Title: CHLRE_01g027550v5 Cytochrome P450, Chlamydomonas reinhardtii

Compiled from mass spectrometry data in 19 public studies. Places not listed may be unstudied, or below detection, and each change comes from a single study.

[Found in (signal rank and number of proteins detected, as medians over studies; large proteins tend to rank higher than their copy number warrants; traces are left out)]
- cultured cells	no. 1100 of 2700 (16 studies, middle half 810 to 1200)

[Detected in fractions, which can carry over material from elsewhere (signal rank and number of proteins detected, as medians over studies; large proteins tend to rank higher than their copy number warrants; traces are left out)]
- thylakoids, BN-PAGE gel region	no. 150 of 820 (1 study)
- cultured cells, thylakoid membranes	no. 210 of 1300 (1 study)
- cultured cells, thylakoids	no. 490 of 2200 (1 study)

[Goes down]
- high light for 24 h vs normal light — Chlamydomonas reinhardtii cells grown photoautotrophically in TP medium (strains CC-124, CC-125 and CC-4375 IFT46::YFP) — 1.7x (n=12)
- very low CO2 (24 h) vs high CO2, in wild type — Chlamydomonas reinhardtii CC-4349 cells grown photoautotrophically — 3x (n=6)
- very low CO2 (24 h) vs high CO2, in CP12 deletion mutant — Chlamydomonas reinhardtii CC-4349 cells grown photoautotrophically — 2.1x (n=6)